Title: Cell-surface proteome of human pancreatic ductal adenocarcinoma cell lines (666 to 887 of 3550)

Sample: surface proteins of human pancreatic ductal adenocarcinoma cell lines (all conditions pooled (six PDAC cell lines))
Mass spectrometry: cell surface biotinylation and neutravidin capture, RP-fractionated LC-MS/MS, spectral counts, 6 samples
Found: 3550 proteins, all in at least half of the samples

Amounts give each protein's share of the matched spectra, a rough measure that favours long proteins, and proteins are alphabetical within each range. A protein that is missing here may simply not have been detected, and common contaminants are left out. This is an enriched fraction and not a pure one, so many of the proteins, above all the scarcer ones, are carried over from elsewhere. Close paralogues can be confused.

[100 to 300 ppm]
Gene	Description	Annotated in
ACIN1	Isoform of Q9UKV3, Apoptotic chromatin condensation inducer in the nucleus	
ACP1	Low molecular weight phosphotyrosine protein phosphatase	cytoplasm
ACSL4	Long-chain-fatty-acid--CoA ligase 4	mitochondrion and peroxisome
ACTR1A	Alpha-centractin	cytoplasm and cytoskeleton
ADGRG1	Adhesion G-protein coupled receptor G1	cell membrane and secreted
AHSA1	Activator of 90 kDa heat shock protein ATPase homolog 1	cytoplasm and cytosol
ALDH18A1	Delta-1-pyrroline-5-carboxylate synthase	mitochondrion
ALDOC	Fructose-bisphosphate aldolase C	
APMAP	Adipocyte plasma membrane-associated protein	membrane
ARHGAP1	Rho GTPase-activating protein 1	cytoplasm
ARL1	ADP-ribosylation factor-like protein 1	Golgi and membrane
ASS1	Argininosuccinate synthase	cytoplasm and cytosol
ATP2B1	Plasma membrane calcium-transporting ATPase 1	cell membrane and basolateral cell membrane
ATP5F1C	ATP synthase F(1) complex subunit gamma, mitochondrial	mitochondrion
ATP5MK	ATP synthase F(0) complex subunit k, mitochondrial	mitochondrion
ATP5PF	ATP synthase peripheral stalk subunit F6, mitochondrial	mitochondrion
ATP6V1A	V-type proton ATPase catalytic subunit A	cytoplasm and cytosol
BUB3	Mitotic checkpoint protein BUB3	nucleus and chromosome
BUD31	Protein BUD31 homolog	nucleus
CAPZA1	F-actin-capping protein subunit alpha-1	cytoplasm and cytoskeleton
CAVIN1	Caveolae-associated protein 1	membrane and caveola
CBX5	Chromobox protein homolog 5	nucleus and chromosome
CD276	CD276 antigen	membrane
CDC5L	Cell division cycle 5-like protein	nucleus and cytoplasm
CEACAM5	Cell adhesion molecule CEACAM5	cell membrane and apical cell membrane
CHCHD3	MICOS complex subunit MIC19	mitochondrion and cytoplasm
CHORDC1	Cysteine and histidine-rich domain-containing protein 1	
CKAP5	Cytoskeleton-associated protein 5	cytoplasm and cytoskeleton
CLU	Clusterin	secreted and cytoplasm
CNNM4	Metal transporter CNNM4	cell membrane
CNP	2',3'-cyclic-nucleotide 3'-phosphodiesterase	membrane and melanosome
COPA	Coatomer subunit alpha	cytoplasm and Golgi
COPB2	Coatomer subunit beta'	cytoplasm and cytosol
CPT1A	Carnitine O-palmitoyltransferase 1, liver isoform	mitochondrion
CRIP2	Cysteine-rich protein 2	
CSRP1	Cysteine and glycine-rich protein 1	nucleus
CTSA	Lysosomal protective protein	lysosome
CUL4B	Cullin-4B	cytoplasm and nucleus
CYP2S1	Cytochrome P450 2S1	endoplasmic reticulum and microsome membrane
DBNL	Drebrin-like protein	cytoplasm and cytoskeleton
DDX1	ATP-dependent RNA helicase DDX1	nucleus and cytoplasm
DECR1	2,4-dienoyl-CoA reductase [(3E)-enoyl-CoA-producing], mitochondrial	mitochondrion
DHCR7	7-dehydrocholesterol reductase	endoplasmic reticulum
DHRS7	Dehydrogenase/reductase SDR family member 7	endoplasmic reticulum
DLAT	Dihydrolipoyllysine-residue acetyltransferase component of pyruvate dehydrogenase complex, mitochondrial	mitochondrion
DNAJA1	DnaJ homolog subfamily A member 1	membrane and cytoplasm
DNAJB11	DnaJ homolog subfamily B member 11	endoplasmic reticulum
DNAJC3	DnaJ homolog subfamily C member 3	endoplasmic reticulum
DNM2	Dynamin-2	cytoplasm and cytoskeleton
EIF2S1	Eukaryotic translation initiation factor 2 subunit 1	cytoplasm and stress granule
EIF2S3	Eukaryotic translation initiation factor 2 subunit 3	cytoplasm and cytosol
EIF3A	Eukaryotic translation initiation factor 3 subunit A	cytoplasm
EIF3B	Eukaryotic translation initiation factor 3 subunit B	cytoplasm and stress granule
EIF3E	Eukaryotic translation initiation factor 3 subunit E	cytoplasm and nucleus
EIF3L	Eukaryotic translation initiation factor 3 subunit L	cytoplasm
ELOVL1	Very long chain fatty acid elongase 1	endoplasmic reticulum
EMD	Emerin	nucleus
EML4	Echinoderm microtubule-associated protein-like 4	cytoplasm and cytoskeleton
ERAP2	Endoplasmic reticulum aminopeptidase 2	endoplasmic reticulum
ETF1	Eukaryotic peptide chain release factor subunit 1	cytoplasm
ETFA	Electron transfer flavoprotein subunit alpha, mitochondrial	mitochondrion
ETFB	Electron transfer flavoprotein subunit beta	mitochondrion
EXOC4	Exocyst complex component 4	midbody and midbody ring
FAM234A	Protein FAM234A	membrane
FAM3C	Protein FAM3C	secreted and cytoplasmic vesicle
FARSA	Phenylalanine--tRNA ligase alpha subunit	cytoplasm
FBL	rRNA 2'-O-methyltransferase fibrillarin	nucleus and nucleolus
FHL1	Four and a half LIM domains protein 1	cytoplasm and nucleus
FKBP3	Peptidyl-prolyl cis-trans isomerase FKBP3	nucleus
FLRT3	Leucine-rich repeat transmembrane protein FLRT3	cell membrane and presynaptic cell membrane
GDI1	Rab GDP dissociation inhibitor alpha	cytoplasm and Golgi
GFPT1	Glutamine--fructose-6-phosphate aminotransferase [isomerizing] 1	
GLO1	Lactoylglutathione lyase	
GOT2	Aspartate aminotransferase, mitochondrial	mitochondrion and cell membrane
GPA33	Cell surface A33 antigen	membrane
GPC4	Glypican-4	cell membrane and secreted
GSTO1	Glutathione S-transferase omega-1	cytoplasm and cytosol
GTF2F1	General transcription factor IIF subunit 1	nucleus
GTF2F2	General transcription factor IIF subunit 2	nucleus
H1-5	Histone H1.5	nucleus and chromosome
H2BC11	Histone H2B type 1-J	nucleus and chromosome
HARS1	Histidine--tRNA ligase, cytoplasmic	cytoplasm
HLA-DRB1	HLA class II histocompatibility antigen, DRB1 beta chain	cell membrane and endoplasmic reticulum
HM13	Signal peptide peptidase	endoplasmic reticulum and membrane
HMGA1	High mobility group protein HMG-I/HMG-Y	nucleus and chromosome
HMGB3	High mobility group protein B3	nucleus and chromosome
HNRNPA0	Heterogeneous nuclear ribonucleoprotein A0	nucleus
HNRNPM	Heterogeneous nuclear ribonucleoprotein M	nucleus and nucleolus
HNRNPR	Heterogeneous nuclear ribonucleoprotein R	nucleus and microsome
HPRT1	Hypoxanthine-guanine phosphoribosyltransferase	cytoplasm
HSD17B10	3-hydroxyacyl-CoA dehydrogenase type-2	mitochondrion
HTATSF1	17S U2 SnRNP complex component HTATSF1	nucleus and chromosome
ICAM2	Intercellular adhesion molecule 2	membrane and cell projection
IDH2	Isocitrate dehydrogenase [NADP], mitochondrial	mitochondrion
IFI16	Gamma-interferon-inducible protein 16	nucleus and cytoplasm
IFI35	Interferon-induced 35 kDa protein	cytoplasm and nucleus
ILF3	Interleukin enhancer-binding factor 3	nucleus and nucleolus
IMMT	MICOS complex subunit MIC60	mitochondrion
IMPA1	Inositol monophosphatase 1	cytoplasm
INSR	Insulin receptor	cell membrane and late endosome
ITGA5	Integrin alpha-5	cell membrane and cell junction
ITGB3	Integrin beta-3	cell membrane and cell projection
ITGB8	Integrin beta-8	cell membrane
KIF5B	Kinesin-1 heavy chain	cytoplasm and cytoskeleton
KPNA4	Importin subunit alpha-3	cytoplasm and nucleus
LAMC1	Laminin subunit gamma-1	secreted and extracellular space
LCP1	Plastin-2	cytoplasm and cytoskeleton
LGALS4	Galectin-4	
LGMN	Legumain	lysosome
LIPH	Lipase member H	secreted and cell membrane
LMAN2	Vesicular integral-membrane protein VIP36	endoplasmic reticulum and Golgi
LMNB2	Lamin-B2	nucleus
LONP1	Isoform of P36776, Lon protease homolog, mitochondrial	
LSR	Lipolysis-stimulated lipoprotein receptor	cell membrane and cell junction
MAP4	Microtubule-associated protein 4	cytoplasm and cytoskeleton
MATR3	Matrin-3	nucleus
MCCC2	Methylcrotonoyl-CoA carboxylase beta chain, mitochondrial	mitochondrion
MCM4	DNA replication licensing factor MCM4	nucleus and chromosome
MCM6	DNA replication licensing factor MCM6	nucleus and chromosome
MESD	LRP chaperone MESD	endoplasmic reticulum
MLEC	Malectin	endoplasmic reticulum
MLPH	Melanophilin	cytoplasm
MOGS	Mannosyl-oligosaccharide glucosidase	endoplasmic reticulum
MRPL45	Large ribosomal subunit protein mL45	mitochondrion
MRPS35	Small ribosomal subunit protein mS35	mitochondrion
MUC5AC	Mucin-5AC	secreted
MYORG	Myogenesis-regulating glycosidase	nucleus and endoplasmic reticulum
NAA10	N-alpha-acetyltransferase 10	cytoplasm and nucleus
NAPRT	Nicotinate phosphoribosyltransferase	cytoplasm and cytosol
NEO1	Neogenin	cell membrane
NIBAN2	Protein Niban 2	cytoplasm and cytosol
NONO	Non-POU domain-containing octamer-binding protein	nucleus and nucleolus
NPTN	Neuroplastin	cell membrane and postsynaptic density
NSDHL	Sterol-4-alpha-carboxylate 3-dehydrogenase, decarboxylating	endoplasmic reticulum and lipid droplet
OAS1	2'-5'-oligoadenylate synthase 1	cytoplasm and mitochondrion
OCLN	Occludin	cell membrane and cell junction
OLA1	Obg-like ATPase 1	cytoplasm and nucleus
OPA1	Dynamin-like GTPase OPA1, mitochondrial	mitochondrion
PA2G4	Proliferation-associated protein 2G4	cytoplasm and nucleus
PCK2	Phosphoenolpyruvate carboxykinase [GTP], mitochondrial	mitochondrion
PCYOX1	Prenylcysteine oxidase 1	lysosome
PDIA5	Protein disulfide-isomerase A5	endoplasmic reticulum
PDLIM7	PDZ and LIM domain protein 7	cytoplasm and cytoskeleton
PDXK	Pyridoxal kinase	cytoplasm and cytosol
PFKL	ATP-dependent 6-phosphofructokinase, liver type	cytoplasm
PGRMC1	Membrane-associated progesterone receptor component 1	microsome membrane and smooth endoplasmic reticulum membrane
PIGS	GPI-anchor transamidase component PIGS	endoplasmic reticulum
PITRM1	Presequence protease, mitochondrial	mitochondrion
PLAUR	Urokinase plasminogen activator surface receptor	cell membrane and cell projection
PLIN3	Perilipin-3	lipid droplet and endosome membrane
PLOD3	Multifunctional procollagen lysine hydroxylase and glycosyltransferase LH3	rough endoplasmic reticulum and endoplasmic reticulum
PLS3	Plastin-3	cytoplasm
PMPCA	Mitochondrial-processing peptidase subunit alpha	mitochondrion
PNP	Purine nucleoside phosphorylase	cytoplasm
PNPT1	Polyribonucleotide nucleotidyltransferase 1, mitochondrial	cytoplasm and mitochondrion
PRRC2A	Protein PRRC2A	cytoplasm and nucleus
PRSS8	Prostasin	cell membrane and secreted
PSMA2	Proteasome subunit alpha type-2	cytoplasm and nucleus
PSMC3	Isoform of P17980, 26S protease regulatory subunit 6A	
PSMD12	26S proteasome non-ATPase regulatory subunit 12	
PSMD13	26S proteasome non-ATPase regulatory subunit 13	
PSME1	Proteasome activator complex subunit 1	
PTPN11	Tyrosine-protein phosphatase non-receptor type 11	cytoplasm and nucleus
QARS1	Glutamine--tRNA ligase	cytoplasm and cytosol
QSOX1	Sulfhydryl oxidase 1	Golgi and secreted
RAB6A	Ras-related protein Rab-6A	Golgi and cytoplasmic vesicle
RALY	RNA-binding protein Raly	nucleus
RANGAP1	Ran GTPase-activating protein 1	cytoplasm and nucleus
RBBP4	Histone-binding protein RBBP4	nucleus and chromosome
RBBP7	Histone-binding protein RBBP7	nucleus
RBMX	RNA-binding motif protein, X chromosome	nucleus
RPL12	Large ribosomal subunit protein uL11	cytoplasm
RPL13	Large ribosomal subunit protein eL13	cytoplasm
RPL21	Large ribosomal subunit protein eL21	cytoplasm and cytosol
RPL24	Large ribosomal subunit protein eL24	cytoplasm
RPL30	Large ribosomal subunit protein eL30	cytoplasm
RPL8	Large ribosomal subunit protein uL2	cytoplasm
RPS16	Small ribosomal subunit protein uS9	cytoplasm and nucleus
RPS20	Small ribosomal subunit protein uS10	cytoplasm
RPS26	Small ribosomal subunit protein eS26	cytoplasm and cytosol
RPS8	Small ribosomal subunit protein eS8	cytoplasm and membrane
RPSA	Small ribosomal subunit protein uS2	cell membrane and cytoplasm
SAE1	SUMO-activating enzyme subunit 1	nucleus
SAMHD1	Deoxynucleoside triphosphate triphosphohydrolase SAMHD1	nucleus and chromosome
SCARB1	Scavenger receptor class B member 1	cell membrane and membrane
SCARB2	Lysosome membrane protein 2	lysosome
SCEL	Sciellin	cytoplasm and membrane
SDHB	Succinate dehydrogenase [ubiquinone] iron-sulfur subunit, mitochondrial	mitochondrion
SEC62	Translocation protein SEC62	endoplasmic reticulum
SEMA4B	Semaphorin-4B	membrane
SERBP1	SERPINE1 mRNA-binding protein 1	cytoplasm and nucleus
SERPINB9	Serpin B9	cytoplasm
SF3A3	Splicing factor 3A subunit 3	nucleus
SLC25A1	Tricarboxylate transport protein, mitochondrial	mitochondrion
SLC25A11	Mitochondrial 2-oxoglutarate/malate carrier protein	mitochondrion
SLC25A13	Electrogenic aspartate/glutamate antiporter SLC25A13, mitochondrial	mitochondrion
SNAP23	Synaptosomal-associated protein 23	cell membrane and synapse
SNRNP200	U5 small nuclear ribonucleoprotein 200 kDa helicase	nucleus
SNRPB	Small nuclear ribonucleoprotein-associated proteins B and B'	cytoplasm and cytosol
SRP9	Signal recognition particle 9 kDa protein	cytoplasm
ST13	Hsc70-interacting protein	cytoplasm
STAU1	Double-stranded RNA-binding protein Staufen homolog 1	cytoplasm and rough endoplasmic reticulum
SUCLG2	Succinate--CoA ligase [GDP-forming] subunit beta, mitochondrial	mitochondrion
SUGT1	Protein SGT1 homolog	cytoplasm and nucleus
TBCB	Tubulin-folding cofactor B	cytoplasm and cytoskeleton
TCOF1	Treacle protein	nucleus and nucleolus
TFPI	Tissue factor pathway inhibitor	secreted and microsome membrane
TIMM13	Mitochondrial import inner membrane translocase subunit Tim13	mitochondrion
TMEM132A	Transmembrane protein 132A	Golgi and endoplasmic reticulum
TMEM205	Transmembrane protein 205	membrane
TMEM30A	Cell cycle control protein 50A	membrane and cell membrane
TMEM43	Transmembrane protein 43	endoplasmic reticulum and nucleus
TNS3	Tensin-3	cell junction and focal adhesion
TOR1AIP1	Torsin-1A-interacting protein 1	nucleus
TPM3	Tropomyosin alpha-3 chain	cytoplasm and cytoskeleton
TPT1	Translationally-controlled tumor protein	cytoplasm
TUBB2A	Tubulin beta-2A chain	cytoplasm and cytoskeleton
TXNDC5	Thioredoxin domain-containing protein 5	endoplasmic reticulum
UBA6	Ubiquitin-like modifier-activating enzyme 6	
UBAP2L	Ubiquitin-associated protein 2-like	nucleus and chromosome
VDAC3	Non-selective voltage-gated ion channel VDAC3	mitochondrion and membrane
YWHAH	14-3-3 protein eta	